## Danio rerio Slc8a1a protein (slc8a1a)

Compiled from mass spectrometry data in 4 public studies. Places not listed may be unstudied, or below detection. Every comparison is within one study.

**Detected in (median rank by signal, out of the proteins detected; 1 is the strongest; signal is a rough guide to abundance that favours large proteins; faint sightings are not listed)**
atrium; #120 of 5300 (1 study)
ventricle; #150 of 5000 (1 study)
heart atrium; #150 of 830 (1 study)
heart; #240 of 1200 (1 study)
heart ventricle; #210 of 440 (1 study)

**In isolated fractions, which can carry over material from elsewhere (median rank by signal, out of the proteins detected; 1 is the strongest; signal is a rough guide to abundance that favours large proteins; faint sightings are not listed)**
heart ventricle, half-decellularized extracellular matrix; #88 of 370 (1 study)
heart ventricle, decellularized extracellular matrix; #94 of 360 (1 study)

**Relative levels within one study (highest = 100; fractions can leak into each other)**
fractions of heart ventricle: decellularized extracellular matrix 100, half-decellularized extracellular matrix 94, whole 30

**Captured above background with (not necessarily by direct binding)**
fully decellularized vs native whole ventricles [ventricles of adult zebrafish hearts]: 3.2-fold (n=3)
half-decellularized vs native whole ventricles [ventricles of adult zebrafish hearts]: 3.3-fold (n=3)